== B4GAT1 – Beta-1,4-glucuronyltransferase 1 in Felis catus ==

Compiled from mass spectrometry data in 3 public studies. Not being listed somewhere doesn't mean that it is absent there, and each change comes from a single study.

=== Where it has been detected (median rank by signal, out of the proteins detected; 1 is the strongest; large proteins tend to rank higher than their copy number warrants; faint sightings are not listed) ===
* urine	#130 of 200 (1 study)
* blood serum	#710 of 1600 (1 study)
* oocytes	#1500 of 3200 (1 study)